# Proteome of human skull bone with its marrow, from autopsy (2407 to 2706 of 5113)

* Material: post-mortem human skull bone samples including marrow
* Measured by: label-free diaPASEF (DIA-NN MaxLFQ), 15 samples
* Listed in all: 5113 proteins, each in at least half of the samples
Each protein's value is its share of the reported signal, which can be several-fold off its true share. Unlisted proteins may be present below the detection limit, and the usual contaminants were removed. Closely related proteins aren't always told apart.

2407. Endoplasmic reticulum metallopeptidase 1 (ERMP1)  51 ppm
2408. CCR4-NOT transcription complex subunit 1 (CNOT1)  51 ppm
2409. Collagen alpha-1(X) chain (COL10A1)  51 ppm, seen in 11 of 15
2410. SH2 domain-containing protein 3C (SH2D3C)  51 ppm, seen in 10 of 15
2411. Nuclear pore complex protein Nup214 (NUP214)  51 ppm
2412. TBC1 domain family member 15 (TBC1D15)  51 ppm, seen in 13 of 15
2413. Arf-GAP with coiled-coil, ANK repeat and PH domain-containing protein 2 (ACAP2)  51 ppm, seen in 14 of 15
2414. Calcium/calmodulin-dependent protein kinase type II subunit alpha (CAMK2A)  51 ppm, seen in 14 of 15
2415. Coiled-coil domain-containing protein 6 (CCDC6)  50 ppm, seen in 14 of 15
2416. WD repeat-containing protein 26 (WDR26)  50 ppm, seen in 14 of 15
2417. Zinc finger CCCH-type antiviral protein 1 (ZC3HAV1)  50 ppm
2418. Calmin (CLMN)  50 ppm, seen in 13 of 15
2419. Pro-interleukin-16 (IL16)  50 ppm
2420. E3 ubiquitin-protein ligase TRIM58 (TRIM58)  50 ppm, seen in 12 of 15
2421. U8 snoRNA-decapping enzyme (NUDT16)  50 ppm
2422. Beta-arrestin-2 (ARRB2)  50 ppm, seen in 14 of 15
2423. Myelin proteolipid protein (PLP1)  50 ppm, seen in 12 of 15
2424. Rap1 GTPase-GDP dissociation stimulator 1 (RAP1GDS1)  50 ppm
2425. PHD finger-like domain-containing protein 5A (PHF5A)  50 ppm, seen in 13 of 15
2426. Tetratricopeptide repeat protein 1 (TTC1)  50 ppm
2427. Phosphatidylinositol transfer protein alpha isoform (PITPNA)  50 ppm
2428. Serine/threonine-protein kinase PAK 2 (PAK2)  50 ppm
2429. Ras-related protein Rab-8A (RAB8A)  50 ppm
2430. WASH complex subunit 4 (WASHC4)  50 ppm
2431. ATP-dependent RNA helicase DDX42 (DDX42)  50 ppm
2432. DCC-interacting protein 13-alpha (APPL1)  50 ppm
2433. DNA-directed RNA polymerases I, II, and III subunit RPABC1 (POLR2E)  50 ppm, seen in 14 of 15
2434. Pyruvate dehydrogenase protein X component, mitochondrial (PDHX)  50 ppm
2435. Signal peptidase complex subunit 1 (SPCS1)  50 ppm, seen in 13 of 15
2436. Polyribonucleotide nucleotidyltransferase 1, mitochondrial (PNPT1)  50 ppm
2437. Carbonic anhydrase 4 (CA4)  50 ppm
2438. Translation initiation factor eIF2B subunit alpha (EIF2B1)  50 ppm
2439. DNA repair protein complementing XP-C cells (XPC)  50 ppm, seen in 14 of 15
2440. Serine hydroxymethyltransferase, cytosolic (SHMT1)  50 ppm
2441. Mitofusin-2 (MFN2)  50 ppm, seen in 12 of 15
2442. Actin-like protein 6A (ACTL6A)  50 ppm
2443. CD2 antigen cytoplasmic tail-binding protein 2 (CD2BP2)  50 ppm
2444. Echinoderm microtubule-associated protein-like 2 (EML2)  50 ppm, seen in 14 of 15
2445. Tyrosine-protein phosphatase non-receptor type 1 (PTPN1)  49 ppm, seen in 13 of 15
2446. Non-histone chromosomal protein HMG-17 (HMGN2)  49 ppm, seen in 14 of 15
2447. WD repeat-containing protein 37 (WDR37)  49 ppm
2448. Alpha-galactosidase A (GLA)  49 ppm, seen in 12 of 15
2449. Splicing factor 3B subunit 6 (SF3B6)  49 ppm, seen in 14 of 15
2450. Sentrin-specific protease 2 (SENP2)  49 ppm, seen in 12 of 15
2451. Plasma kallikrein (KLKB1)  49 ppm
2452. Amidophosphoribosyltransferase (PPAT)  49 ppm
2453. Vacuolar protein sorting-associated protein 4B (VPS4B)  49 ppm, seen in 13 of 15
2454. Ketosamine-3-kinase (FN3KRP)  49 ppm
2455. Aldehyde dehydrogenase family 3 member B1 (ALDH3B1)  49 ppm
2456. Formin-binding protein 1 (FNBP1)  49 ppm, seen in 12 of 15
2457. E3 ubiquitin-protein ligase RNF213 (RNF213)  49 ppm, seen in 13 of 15
2458. Ras GTPase-activating-like protein IQGAP3 (IQGAP3)  49 ppm, seen in 10 of 15
2459. AP-3 complex subunit delta-1 (AP3D1)  49 ppm
2460. Sodium bicarbonate cotransporter 3 (SLC4A7)  49 ppm, seen in 12 of 15
2461. Cleavage and polyadenylation specificity factor subunit 2 (CPSF2)  49 ppm, seen in 12 of 15
2462. U2 small nuclear ribonucleoprotein B'' (SNRPB2)  49 ppm, seen in 14 of 15
2463. Ubiquitin-like modifier-activating enzyme 7 (UBA7)  49 ppm, seen in 14 of 15
2464. Surfeit locus protein 6 (SURF6)  49 ppm
2465. Guanine nucleotide-binding protein G(q) subunit alpha (GNAQ)  49 ppm
2466. Cyclin-dependent kinase 2 (CDK2)  49 ppm
2467. Calcium-binding and coiled-coil domain-containing protein 1 (CALCOCO1)  49 ppm, seen in 13 of 15
2468. Transmembrane 9 superfamily member 2 (TM9SF2)  49 ppm, seen in 13 of 15
2469. V-type proton ATPase 116 kDa subunit a 1 (ATP6V0A1)  49 ppm
2470. Inverted formin-2 (INF2)  49 ppm
2471. COMM domain-containing protein 9 (COMMD9)  49 ppm, seen in 14 of 15
2472. CapZ-interacting protein (RCSD1)  49 ppm, seen in 13 of 15
2473. Guanine nucleotide-binding protein subunit alpha-13 (GNA13)  49 ppm
2474. Dedicator of cytokinesis protein 5 (DOCK5)  49 ppm, seen in 13 of 15
2475. Carboxypeptidase N catalytic chain (CPN1)  49 ppm
2476. Protein CIP2A (CIP2A)  49 ppm, seen in 14 of 15
2477. Diphosphoinositol polyphosphate phosphohydrolase 2 (NUDT4)  49 ppm, seen in 13 of 15
2478. E3 ubiquitin-protein ligase NEDD4-like (NEDD4L)  48 ppm
2479. RNA 3'-terminal phosphate cyclase (RTCA)  48 ppm
2480. Unconventional myosin-Id (MYO1D)  48 ppm
2481. DnaJ homolog subfamily C member 10 (DNAJC10)  48 ppm, seen in 12 of 15
2482. Tubulin-folding cofactor B (TBCB)  48 ppm
2483. Methylcrotonoyl-CoA carboxylase subunit alpha, mitochondrial (MCCC1)  48 ppm, seen in 13 of 15
2484. Transcription factor BTF3 homolog 4 (BTF3L4)  48 ppm
2485. Paired amphipathic helix protein Sin3a (SIN3A)  48 ppm
2486. Cysteine-rich and transmembrane domain-containing protein 1 (CYSTM1)  48 ppm, seen in 13 of 15
2487. Schlafen family member 5 (SLFN5)  48 ppm
2488. Phosphatidylinositol 4,5-bisphosphate 3-kinase catalytic subunit delta isoform (PIK3CD)  48 ppm, seen in 13 of 15
2489. LIM and senescent cell antigen-like-containing domain protein 1 (LIMS1)  48 ppm
2490. Bcl-2-like protein 1 (BCL2L1)  48 ppm, seen in 13 of 15
2491. DnaJ homolog subfamily C member 11 (DNAJC11)  48 ppm, seen in 13 of 15
2492. Striatin (STRN)  48 ppm, seen in 13 of 15
2493. SH3 domain-binding protein 1 (SH3BP1)  48 ppm, seen in 14 of 15
2494. Nuclear factor NF-kappa-B p105 subunit (NFKB1)  48 ppm, seen in 14 of 15
2495. Protein S100-B (S100B)  48 ppm
2496. 2-hydroxyacyl-CoA lyase 2 (ILVBL)  48 ppm, seen in 14 of 15
2497. Ubiquinone biosynthesis protein COQ9, mitochondrial (COQ9)  48 ppm, seen in 13 of 15
2498. Vesicle transport through interaction with t-SNAREs homolog 1B (VTI1B)  48 ppm, seen in 13 of 15
2499. Peptide chain release factor 1, mitochondrial (MTRF1)  48 ppm, seen in 11 of 15
2500. Collagen alpha-2(XI) chain (COL11A2)  48 ppm, seen in 12 of 15
2501. Succinyl-CoA:3-ketoacid coenzyme A transferase 1, mitochondrial (OXCT1)  48 ppm
2502. Peptidylprolyl isomerase domain and WD repeat-containing protein 1 (PPWD1)  48 ppm, seen in 14 of 15
2503. Caspase-1 (CASP1)  47 ppm, seen in 14 of 15
2504. Cullin-2 (CUL2)  47 ppm
2505. Ras GTPase-activating protein 4B (RASA4B/RASA4)  47 ppm, seen in 13 of 15
2506. NAD kinase (NADK)  47 ppm, seen in 13 of 15
2507. Tyrosine-protein kinase BAZ1B (BAZ1B)  47 ppm, seen in 13 of 15
2508. Amphiphysin (AMPH)  47 ppm, seen in 13 of 15
2509. Striatin-4 (STRN4)  47 ppm, seen in 13 of 15
2510. Retinol dehydrogenase 14 (RDH14)  47 ppm
2511. Inositol hexakisphosphate and diphosphoinositol-pentakisphosphate kinase 2 (PPIP5K2)  47 ppm, seen in 14 of 15
2512. N-myc-interactor (NMI)  47 ppm, seen in 13 of 15
2513. 17S U2 SnRNP complex component HTATSF1 (HTATSF1)  47 ppm, seen in 14 of 15
2514. Nardilysin (NRDC)  47 ppm, seen in 14 of 15
2515. Small ribosomal subunit protein uS19 (RPS15)  47 ppm
2516. Nck-associated protein 1-like (NCKAP1L)  47 ppm, seen in 13 of 15
2517. Exosome RNA helicase MTR4 (MTREX)  47 ppm
2518. Eukaryotic translation elongation factor 1 epsilon-1 (EEF1E1)  47 ppm, seen in 13 of 15
2519. Translocation protein SEC63 homolog (SEC63)  47 ppm, seen in 14 of 15
2520. DAZ-associated protein 1 (DAZAP1)  47 ppm
2521. Collagen alpha-2(VIII) chain (COL8A2)  47 ppm
2522. Sulfotransferase 1A1 (SULT1A1)  47 ppm
2523. Acyl carrier protein, mitochondrial (NDUFAB1)  47 ppm, seen in 14 of 15
2524. Ras-related protein Rab-27B (RAB27B)  47 ppm
2525. Protein max (MAX)  47 ppm, seen in 9 of 15
2526. Blood group Rh(CE) polypeptide (RHCE/RHD)  47 ppm
2527. Exocyst complex component 5 (EXOC5)  47 ppm
2528. 3'(2'),5'-bisphosphate nucleotidase 1 (BPNT1)  47 ppm
2529. Double-stranded RNA-specific editase 1 (ADARB1)  47 ppm, seen in 14 of 15
2530. AP-3 complex subunit mu-1 (AP3M1)  47 ppm
2531. Transcription factor p65 (RELA)  47 ppm, seen in 14 of 15
2532. Coatomer subunit epsilon (COPE)  47 ppm, seen in 14 of 15
2533. Armadillo repeat-containing protein 8 (ARMC8)  46 ppm
2534. Ras-related protein Rab-41 (RAB41)  46 ppm
2535. Thromboxane-A synthase (TBXAS1)  46 ppm
2536. AP-3 complex subunit beta-1 (AP3B1)  46 ppm
2537. Multiple inositol polyphosphate phosphatase 1 (MINPP1)  46 ppm, seen in 13 of 15
2538. 5'-AMP-activated protein kinase catalytic subunit alpha-1 (PRKAA1)  46 ppm
2539. Rab-like protein 6 (RABL6)  46 ppm, seen in 14 of 15
2540. Pre-mRNA-splicing factor RBM22 (RBM22)  46 ppm, seen in 9 of 15
2541. Vacuolar protein-sorting-associated protein 25 (VPS25)  46 ppm
2542. Perilipin-3 (PLIN3)  46 ppm
2543. Myosin-binding protein C, fast-type (MYBPC2)  46 ppm
2544. Beta-mannosidase (MANBA)  46 ppm, seen in 13 of 15
2545. Alpha-1,3-mannosyl-glycoprotein 2-beta-N-acetylglucosaminyltransferase (MGAT1)  46 ppm, seen in 13 of 15
2546. Chronophin (PDXP)  46 ppm
2547. Zinc finger RNA-binding protein (ZFR)  46 ppm, seen in 13 of 15
2548. COP9 signalosome complex subunit 7a (COPS7A)  46 ppm
2549. Leukocyte-associated immunoglobulin-like receptor 1 (LAIR1)  46 ppm, seen in 13 of 15
2550. Condensin complex subunit 1 (NCAPD2)  46 ppm, seen in 11 of 15
2551. Elongation factor G, mitochondrial (GFM1)  46 ppm, seen in 14 of 15
2552. Ubiquitin-protein ligase E3C (UBE3C)  46 ppm, seen in 13 of 15
2553. Translation initiation factor eIF2B subunit epsilon (EIF2B5)  46 ppm, seen in 13 of 15
2554. Coiled-coil domain-containing protein 124 (CCDC124)  46 ppm, seen in 13 of 15
2555. Collagen alpha-1(XVI) chain (COL16A1)  46 ppm, seen in 8 of 15
2556. Serine/threonine-protein phosphatase 2A 55 kDa regulatory subunit B alpha isoform (PPP2R2A)  46 ppm
2557. Myomesin-1 (MYOM1)  46 ppm, seen in 10 of 15
2558. Extracellular matrix protein 1 (ECM1)  46 ppm
2559. Endothelial cell-selective adhesion molecule (ESAM)  46 ppm, seen in 13 of 15
2560. Regulator of nonsense transcripts 2 (UPF2)  46 ppm
2561. ATP-dependent Clp protease proteolytic subunit, mitochondrial (CLPP)  46 ppm, seen in 14 of 15
2562. Protein phosphatase 1A (PPM1A)  46 ppm
2563. HLA class I histocompatibility antigen, alpha chain E (HLA-E)  46 ppm, seen in 13 of 15
2564. Bridging integrator 2 (BIN2)  46 ppm, seen in 13 of 15
2565. DnaJ homolog subfamily A member 3, mitochondrial (DNAJA3)  45 ppm
2566. Protein O-GlcNAcase (OGA)  45 ppm, seen in 14 of 15
2567. Cytochrome P450 1B1 (CYP1B1)  45 ppm, seen in 13 of 15
2568. WASH complex subunit 5 (WASHC5)  45 ppm, seen in 14 of 15
2569. Syntaxin-5 (STX5)  45 ppm, seen in 14 of 15
2570. Myosin-4 (MYH4)  45 ppm, seen in 14 of 15
2571. Gasdermin-D (GSDMD)  45 ppm
2572. Putative RNA-binding protein Luc7-like 1 (LUC7L/LUC7L2)  45 ppm
2573. Chromodomain-helicase-DNA-binding protein 4 (CHD4)  45 ppm
2574. Iron-sulfur cluster assembly factor IBA57, mitochondrial (IBA57)  45 ppm, seen in 14 of 15
2575. EH domain-containing protein 3 (EHD3)  45 ppm
2576. Ribonuclease H2 subunit A (RNASEH2A)  45 ppm, seen in 9 of 15
2577. Signal transducer and activator of transcription 2 (STAT2)  45 ppm
2578. Neurolysin, mitochondrial (NLN)  45 ppm, seen in 14 of 15
2579. Oxaloacetate tautomerase FAHD2A, mitochondrial (FAHD2A)  45 ppm
2580. ER membrane protein complex subunit 2 (EMC2)  45 ppm, seen in 14 of 15
2581. Small ribosomal subunit protein bS6m (MRPS6)  45 ppm, seen in 14 of 15
2582. Cyclin-dependent kinase 11B (CDK11B/CDK11A)  45 ppm, seen in 14 of 15
2583. General transcription factor 3C polypeptide 5 (GTF3C5)  45 ppm, seen in 12 of 15
2584. Biogenesis of lysosome-related organelles complex 1 subunit 5 (BLOC1S5)  45 ppm, seen in 10 of 15
2585. Dedicator of cytokinesis protein 11 (DOCK11)  45 ppm, seen in 13 of 15
2586. Leucine-rich repeat-containing protein 57 (LRRC57)  45 ppm
2587. DnaJ homolog subfamily C member 5 (DNAJC5)  45 ppm, seen in 13 of 15
2588. Cleavage and polyadenylation specificity factor subunit 7 (CPSF7)  45 ppm
2589. 5-hydroxymethyl-dUMP N-hydrolase (DNPH1)  45 ppm
2590. BLOC-1-related complex subunit 7 (BORCS7)  45 ppm, seen in 12 of 15
2591. Prothymosin alpha (PTMA)  45 ppm
2592. Large ribosomal subunit protein mL50 (MRPL50)  45 ppm, seen in 10 of 15
2593. C5a anaphylatoxin chemotactic receptor 1 (C5AR1)  45 ppm, seen in 10 of 15
2594. Leucine-rich repeat-containing protein 40 (LRRC40)  45 ppm
2595. Endonuclease domain-containing 1 protein (ENDOD1)  45 ppm
2596. La-related protein 1 (LARP1)  45 ppm
2597. SWI/SNF-related matrix-associated actin-dependent regulator of chromatin subfamily E member 1 (SMARCE1)  45 ppm, seen in 14 of 15
2598. Pericentriolar material 1 protein (PCM1)  44 ppm, seen in 12 of 15
2599. Transmembrane emp24 domain-containing protein 1 (TMED1)  44 ppm
2600. RNA-binding protein 4 (RBM4)  44 ppm, seen in 14 of 15
2601. Unconventional myosin-Vb (MYO5B)  44 ppm, seen in 13 of 15
2602. Rabankyrin-5 (ANKFY1)  44 ppm
2603. Serine/threonine-protein kinase MRCK beta (CDC42BPB)  44 ppm, seen in 14 of 15
2604. Chromodomain-helicase-DNA-binding protein 3 (CHD3/CHD4)  44 ppm
2605. Replication factor C subunit 3 (RFC3)  44 ppm, seen in 12 of 15
2606. Dihydropyrimidine dehydrogenase [NADP(+)] (DPYD)  44 ppm, seen in 14 of 15
2607. Probable cysteine--tRNA ligase, mitochondrial (CARS2)  44 ppm, seen in 12 of 15
2608. Mitochondrial-processing peptidase subunit alpha (PMPCA)  44 ppm
2609. Nuclear ubiquitous casein and cyclin-dependent kinase substrate 1 (NUCKS1)  44 ppm
2610. NPC intracellular cholesterol transporter 1 (NPC1)  44 ppm
2611. Lipopolysaccharide-binding protein (LBP)  44 ppm
2612. WD repeat and FYVE domain-containing protein 1 (WDFY1)  44 ppm
2613. Malonate--CoA ligase ACSF3, mitochondrial (ACSF3)  44 ppm, seen in 12 of 15
2614. Short/branched chain specific acyl-CoA dehydrogenase, mitochondrial (ACADSB)  44 ppm, seen in 13 of 15
2615. Myosin regulatory light chain 11 (MYL11)  44 ppm, seen in 11 of 15
2616. Integrin alpha-4 (ITGA4)  44 ppm, seen in 13 of 15
2617. Protein transport protein Sec23B (SEC23B)  44 ppm, seen in 13 of 15
2618. BRCA2-interacting transcriptional repressor EMSY (EMSY)  44 ppm, seen in 14 of 15
2619. Serine/threonine-protein kinase 38 (STK38)  44 ppm, seen in 13 of 15
2620. Serine/threonine-protein kinase 4 (STK4)  44 ppm, seen in 14 of 15
2621. Exocyst complex component 3 (EXOC3)  44 ppm
2622. Small nuclear ribonucleoprotein F (SNRPF)  44 ppm
2623. CAAX prenyl protease 1 homolog (ZMPSTE24)  44 ppm, seen in 14 of 15
2624. Alkyldihydroxyacetonephosphate synthase, peroxisomal (AGPS)  44 ppm, seen in 13 of 15
2625. Integrin beta-4 (ITGB4)  44 ppm, seen in 12 of 15
2626. Replication factor C subunit 5 (RFC5)  44 ppm, seen in 11 of 15
2627. Neprilysin (MME)  44 ppm
2628. CD209 antigen (CD209)  44 ppm
2629. Complement C2 (C2)  44 ppm
2630. Mitochondrial import receptor subunit TOM5 homolog (TOMM5)  44 ppm, seen in 13 of 15
2631. 28S rRNA (cytosine(4447)-C(5))-methyltransferase (NOP2)  44 ppm, seen in 14 of 15
2632. Very-long-chain (3R)-3-hydroxyacyl-CoA dehydratase 3 (HACD3)  44 ppm, seen in 14 of 15
2633. Breakpoint cluster region protein (BCR)  44 ppm, seen in 10 of 15
2634. Midasin (MDN1)  44 ppm
2635. Kinase suppressor of Ras 1 (KSR1)  44 ppm, seen in 14 of 15
2636. Coiled-coil domain-containing protein 93 (CCDC93)  44 ppm, seen in 14 of 15
2637. Protein HTATIP2 (HTATIP2)  44 ppm, seen in 12 of 15
2638. Retinoid-binding protein 7 (RBP7)  44 ppm
2639. Coagulation factor XII (F12)  43 ppm, seen in 14 of 15
2640. Calcineurin B homologous protein 1 (CHP1)  43 ppm, seen in 14 of 15
2641. Protein mono-ADP-ribosyltransferase PARP10 (PARP10)  43 ppm, seen in 13 of 15
2642. Proteasome assembly chaperone 2 (PSMG2)  43 ppm
2643. Integrin alpha-9 (ITGA9)  43 ppm, seen in 14 of 15
2644. Ubiquitin-like modifier-activating enzyme 5 (UBA5)  43 ppm
2645. Serine/arginine-rich splicing factor 5 (SRSF5)  43 ppm, seen in 11 of 15
2646. Phosphatidylinositol 3,4,5-trisphosphate-dependent Rac exchanger 1 protein (PREX1)  43 ppm
2647. Protein regulator of cytokinesis 1 (PRC1)  43 ppm, seen in 11 of 15
2648. Serine-threonine kinase receptor-associated protein (STRAP)  43 ppm, seen in 14 of 15
2649. Protein-tyrosine kinase 2-beta (PTK2B)  43 ppm, seen in 14 of 15
2650. ELKS/Rab6-interacting/CAST family member 1 (ERC1)  43 ppm, seen in 14 of 15
2651. Collagen triple helix repeat-containing protein 1 (CTHRC1)  43 ppm, seen in 13 of 15
2652. MAP/microtubule affinity-regulating kinase 3 (MARK3)  43 ppm
2653. Selenoprotein P (SELENOP)  43 ppm
2654. Sterol-4-alpha-carboxylate 3-dehydrogenase, decarboxylating (NSDHL)  43 ppm
2655. c-Myc-binding protein (MYCBP)  43 ppm, seen in 12 of 15
2656. Calcium/calmodulin-dependent protein kinase type II subunit beta (CAMK2B/CAMK2G)  43 ppm, seen in 12 of 15
2657. Sorting nexin-17 (SNX17)  43 ppm, seen in 14 of 15
2658. Partner of Y14 and mago (PYM1)  43 ppm, seen in 11 of 15
2659. Prostaglandin G/H synthase 1 (PTGS1)  43 ppm, seen in 14 of 15
2660. MYG1 exonuclease (MYG1)  43 ppm, seen in 14 of 15
2661. Protein Red (IK)  43 ppm, seen in 13 of 15
2662. Calcium/calmodulin-dependent protein kinase kinase 2 (CAMKK2)  43 ppm, seen in 14 of 15
2663. BAG family molecular chaperone regulator 2 (BAG2)  43 ppm
2664. DNA ligase 3 (LIG3)  43 ppm, seen in 14 of 15
2665. Adenosine 5'-monophosphoramidase HINT2 (HINT2)  43 ppm
2666. Collagen alpha-1(XV) chain (COL15A1)  43 ppm
2667. Coiled-coil domain-containing protein 90B, mitochondrial (CCDC90B)  43 ppm, seen in 14 of 15
2668. Vacuolar protein sorting-associated protein 18 homolog (VPS18)  43 ppm, seen in 14 of 15
2669. Diacylglycerol lipase-beta (DAGLB)  43 ppm, seen in 13 of 15
2670. Sodium/potassium-transporting ATPase subunit alpha-3 (ATP1A3)  43 ppm, seen in 11 of 15
2671. Prenylcysteine oxidase 1-like (PCYOX1L)  43 ppm, seen in 14 of 15
2672. Protein PBDC1 (PBDC1)  43 ppm
2673. Complement decay-accelerating factor (CD55)  43 ppm
2674. Nucleolysin TIAR (TIAL1)  43 ppm, seen in 13 of 15
2675. SUN domain-containing protein 1 (SUN1)  43 ppm
2676. Prolyl 3-hydroxylase 1 (P3H1)  43 ppm
2677. U6 snRNA-associated Sm-like protein LSm1 (LSM1)  43 ppm, seen in 14 of 15
2678. Src kinase-associated phosphoprotein 2 (SKAP2)  43 ppm, seen in 13 of 15
2679. Enolase-phosphatase E1 (ENOPH1)  42 ppm
2680. PC4 and SFRS1-interacting protein (PSIP1)  42 ppm
2681. DNA polymerase epsilon catalytic subunit A (POLE)  42 ppm, seen in 10 of 15
2682. Nitric oxide-associated protein 1 (NOA1)  42 ppm
2683. Plasma membrane calcium-transporting ATPase 1 (ATP2B1)  42 ppm
2684. Coiled-coil domain-containing protein 88B (CCDC88B)  42 ppm, seen in 13 of 15
2685. Vacuolar protein-sorting-associated protein 36 (VPS36)  42 ppm, seen in 13 of 15
2686. Transcription elongation factor SPT6 (SUPT6H)  42 ppm, seen in 11 of 15
2687. Matrix Gla protein (MGP)  42 ppm, seen in 14 of 15
2688. Endoplasmic reticulum transmembrane helix translocase (ATP13A1)  42 ppm
2689. Coatomer subunit zeta-1 (COPZ1)  42 ppm, seen in 14 of 15
2690. Mannosyl-oligosaccharide 1,2-alpha-mannosidase IA (MAN1A1)  42 ppm, seen in 11 of 15
2691. Spermatid perinuclear RNA-binding protein (STRBP)  42 ppm
2692. Mitochondrial Rho GTPase 2 (RHOT2)  42 ppm
2693. Zinc finger and BTB domain-containing protein 20 (ZBTB20)  42 ppm, seen in 11 of 15
2694. Complement C1q subcomponent subunit A (C1QA)  42 ppm
2695. Sortilin (SORT1)  42 ppm
2696. Condensin complex subunit 2 (NCAPH)  42 ppm, seen in 10 of 15
2697. Septin-5 (SEPTIN5)  42 ppm
2698. Rho GTPase-activating protein 15 (ARHGAP15)  42 ppm, seen in 13 of 15
2699. Unconventional myosin-IXa (MYO9A)  42 ppm, seen in 14 of 15
2700. Splicing factor 45 (RBM17)  42 ppm, seen in 11 of 15
2701. WD repeat-containing protein 18 (WDR18)  42 ppm, seen in 12 of 15
2702. Integrin alpha-V (ITGAV)  42 ppm
2703. Ubiquitin-protein ligase E3A (UBE3A)  42 ppm
2704. Small ribosomal subunit protein mS23 (MRPS23)  42 ppm, seen in 14 of 15
2705. ATPase family AAA domain-containing protein 3A (ATAD3A)  42 ppm, seen in 14 of 15
2706. Exocyst complex component 2 (EXOC2)  42 ppm